# Extracellular matrix-enriched proteome of healthy human fimbria

The fimbriae are the finger-like projections at the ovarian end of the fallopian tube. They are the site where serous tubal intraepithelial carcinoma, a precursor of high-grade serous ovarian cancer, usually arises. Healthy fimbrial tissue was depleted of cytosolic, nuclear, membrane and cytoskeletal proteins by sequential extraction, and the remaining matrix-rich pellet was analysed by label-free mass spectrometry.

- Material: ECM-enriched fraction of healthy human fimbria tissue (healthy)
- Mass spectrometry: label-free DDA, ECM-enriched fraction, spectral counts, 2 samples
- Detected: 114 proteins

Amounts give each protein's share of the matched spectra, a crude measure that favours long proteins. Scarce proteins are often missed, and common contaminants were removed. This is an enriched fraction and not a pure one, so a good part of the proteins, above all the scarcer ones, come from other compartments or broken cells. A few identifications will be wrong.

rank,gene,description,amount (%),usual location
1,COL6A3,Collagen alpha-3(VI) chain,10,secreted and extracellular space
2,MYH11,Myosin-11,7.3,melanosome
3,FBN1,Fibrillin-1,4.8,secreted and extracellular space
4,ACTA2,"Actin, aortic smooth muscle",3.3,cytoplasm and cytoskeleton
5,COL1A1,Collagen alpha-1(I) chain,3.3,secreted and extracellular space
6,HSPG2,Basement membrane-specific heparan sulfate proteoglycan core protein,3.3,secreted and extracellular space
7,POSTN,Periostin,3.1,Golgi and secreted
8,FLNA,Filamin-A,2.9,cytoplasm and cell cortex
9,COL6A1,Collagen alpha-1(VI) chain,2.5,secreted and extracellular space
10,DES,Desmin,2.5,cytoplasm and myofibril
11,LAMB2,Laminin subunit beta-2,2.5,secreted and extracellular space
12,COL1A2,Collagen alpha-2(I) chain,2.2,secreted and extracellular space
13,MYH9,Myosin-9,2.2,cytoplasm and cytoskeleton
14,LAMC1,Laminin subunit gamma-1,2.1,secreted and extracellular space
15,COL14A1,Collagen alpha-1(XIV) chain,2,secreted and extracellular space
16,DCN,Decorin,1.9,secreted and extracellular space
17,H4C1,Histone H4,1.8,nucleus and chromosome
18,LUM,Lumican,1.8,secreted and extracellular space
19,H2AC4,Histone H2A type 1-B/E,1.7,nucleus and chromosome
20,OGN,Mimecan,1.6,secreted and extracellular space
21,VIM,Vimentin,1.5,cytoplasm and cytoskeleton
22,TGM2,Protein-glutamine gamma-glutamyltransferase 2,1.5,cytoplasm and cytosol
23,COL6A2,Collagen alpha-2(VI) chain,1.4,secreted and extracellular space
24,ACTB,"Actin, cytoplasmic 1",1.3,cytoplasm and cytoskeleton
25,H2BC9,Histone H2B type 1-H,1.2,nucleus and chromosome
26,LAMA5,Laminin subunit alpha-5,1.1,secreted and extracellular space
27,TLN1,Talin-1,1.1,cell projection and ruffle membrane
28,EMILIN1,EMILIN-1,1.1,secreted and extracellular space
29,ASPN,Asporin,0.85,secreted and extracellular space
30,BGN,Biglycan,0.73,secreted and extracellular space
31,TGFBI,Transforming growth factor-beta-induced protein ig-h3,0.68,secreted and extracellular space
32,COL3A1,Collagen alpha-1(III) chain,0.67,secreted and extracellular space
33,TUBA1B,Tubulin alpha-1B chain,0.6,cytoplasm and cytoskeleton
34,LMNA,Prelamin-A/C,0.59,nucleus and nucleoplasm
35,FGB,Fibrinogen beta chain,0.59,secreted
36,FN1,Fibronectin,0.58,secreted and extracellular space
37,LAMA4,Laminin subunit alpha-4,0.55,secreted and extracellular space
38,MYL6,Myosin light polypeptide 6,0.54,
39,PRELP,Prolargin,0.52,secreted and extracellular space
40,TUBB,Tubulin beta chain,0.5,cytoplasm and cytoskeleton
41,TNXB,Tenascin-X,0.45,secreted and extracellular space
42,GSN,Gelsolin,0.44,cytoplasm and cytoskeleton
43,HSPB1,Heat shock protein beta-1,0.42,cytoplasm and nucleus
44,C3,Complement C3,0.42,secreted and cell surface
45,COL4A2,Collagen alpha-2(IV) chain,0.38,secreted and extracellular space
46,FGG,Fibrinogen gamma chain,0.36,secreted
47,CAVIN1,Caveolae-associated protein 1,0.35,membrane and caveola
48,LGALS1,Galectin-1,0.35,secreted and extracellular space
49,MYH10,Myosin-10,0.34,cell projection and lamellipodium
50,FGA,Fibrinogen alpha chain,0.34,secreted
51,LAMA3,Laminin subunit alpha-3,0.33,secreted and extracellular space
52,ACTN4,Alpha-actinin-4,0.33,nucleus and cytoplasm
53,NID1,Nidogen-1,0.29,secreted and extracellular space
54,COL12A1,Collagen alpha-1(XII) chain,0.29,secreted and extracellular space
55,NID2,Nidogen-2,0.29,secreted and extracellular space
56,VTN,Vitronectin,0.29,secreted and extracellular space
57,HBB,Hemoglobin subunit beta,0.29,
58,DPT,Dermatopontin,0.27,secreted and extracellular space
59,C4A,Complement C4-A,0.27,secreted and synapse
60,BCAM,Basal cell adhesion molecule,0.26,cell membrane
61,CPA3,Mast cell carboxypeptidase A,0.26,cytoplasmic vesicle and secretory vesicle
62,C9,Complement component C9,0.26,secreted and target cell membrane
63,MYL9,Myosin regulatory light polypeptide 9,0.25,cytoplasm and cytoskeleton
64,AHNAK,Neuroblast differentiation-associated protein AHNAK,0.25,nucleus
65,COL5A2,Collagen alpha-2(V) chain,0.23,secreted and extracellular space
66,ALB,Albumin,0.23,secreted
67,PHB1,Prohibitin 1,0.22,mitochondrion and nucleus
68,VCL,Vinculin,0.22,cell membrane and cell junction
69,ATP2A2,Sarcoplasmic/endoplasmic reticulum calcium ATPase 2,0.21,endoplasmic reticulum and sarcoplasmic reticulum membrane
70,TUBB4B,Tubulin beta-4B chain,0.21,cytoplasm and cytoskeleton
71,SERPINA1,Alpha-1-antitrypsin,0.21,secreted and endoplasmic reticulum
72,P0DOX5,Immunoglobulin gamma-1 heavy chain,0.21,secreted and cell membrane
73,HBA1,Hemoglobin subunit alpha,0.19,
74,IGKC,Immunoglobulin kappa constant,0.18,secreted and cell membrane
75,H1-0,Histone H1.0,0.18,nucleus and chromosome
76,TAGLN,Transgelin,0.17,cytoplasm
77,ERLIN2,Erlin-2,0.17,endoplasmic reticulum
78,PLEC,Plectin,0.17,cytoplasm and cytoskeleton
79,ACTN1,Alpha-actinin-1,0.17,cytoplasm and cytoskeleton
80,CLU,Clusterin,0.17,secreted and cytoplasm
81,APCS,Serum amyloid P-component,0.16,secreted
82,VDAC2,Non-selective voltage-gated ion channel VDAC2,0.16,mitochondrion and membrane
83,RPN2,Dolichyl-diphosphooligosaccharide--protein glycosyltransferase subunit 2,0.16,endoplasmic reticulum
84,HSPA1A,Heat shock 70 kDa protein 1A,0.16,cytoplasm and nucleus
85,MYO1C,Unconventional myosin-Ic,0.16,cytoplasm and nucleus
86,NPNT,Nephronectin,0.16,secreted and extracellular space
87,VDAC1,Non-selective voltage-gated ion channel VDAC1,0.16,mitochondrion and cell membrane
88,DPYSL2,Dihydropyrimidinase-related protein 2,0.16,cytoplasm and cytosol
89,LMNB2,Lamin-B2,0.15,nucleus
90,H3C1,Histone H3.1,0.15,nucleus and chromosome
91,NT5E,5'-nucleotidase,0.15,cell membrane
92,MATN2,Matrilin-2,0.15,secreted
93,TPPP3,Tubulin polymerization-promoting protein family member 3,0.15,cytoplasm and cytoskeleton
94,ATP5F1A,"ATP synthase F(1) complex subunit alpha, mitochondrial",0.15,mitochondrion and cell membrane
95,MACROH2A2,Core histone macro-H2A.2,0.14,nucleus and chromosome
96,HSPA8,Heat shock cognate 71 kDa protein,0.14,cytoplasm and melanosome
97,TPM2,Tropomyosin beta chain,0.14,cytoplasm and cytoskeleton
98,LAMB3,Laminin subunit beta-3,0.13,secreted and extracellular space
99,TINAGL1,Tubulointerstitial nephritis antigen-like,0.13,secreted
100,S100A11,Protein S100-A11,0.13,cytoplasm and nucleus
101,STOM,Stomatin,0.13,cell membrane and cytoplasm
102,SPTBN1,"Spectrin beta chain, non-erythrocytic 1",0.13,cytoplasm and cytoskeleton
103,ATP5F1B,"ATP synthase F(1) complex subunit beta, mitochondrial",0.13,mitochondrion
104,ATP2B4,Plasma membrane calcium-transporting ATPase 4,0.13,cell membrane and cell projection
105,ILK,Scaffold protein ILK,0.13,cell junction and focal adhesion
106,PHB2,Prohibitin-2,0.13,mitochondrion and cytoplasm
107,LASP1,LIM and SH3 domain protein 1,0.11,cytoplasm and cell cortex
108,LAMB1,Laminin subunit beta-1,0.11,secreted and extracellular space
109,COL4A1,Collagen alpha-1(IV) chain,0.11,secreted and extracellular space
110,ITGB1,Integrin beta-1,0.11,cell membrane and cell projection
111,HADHA,"Trifunctional enzyme subunit alpha, mitochondrial",0.11,mitochondrion
112,PCBP1,Poly(rC)-binding protein 1,0.11,nucleus and cytoplasm
113,HRG,Histidine-rich glycoprotein,0.1,secreted
114,COL5A1,Collagen alpha-1(V) chain,0.1,secreted and extracellular space

Collagen VI, fibrillin-1, type I collagen, perlecan and basement-membrane laminins lead the list, together with smooth muscle proteins such as MYH11, ACTA2 and desmin. Periostin and TGFBI, two matrix proteins linked to TGF-beta signalling, are among the more abundant matrix components. Fibrinogen chains, complement C3 and immunoglobulin reflect blood and plasma in the tissue, and histones show that the matrix enrichment is incomplete.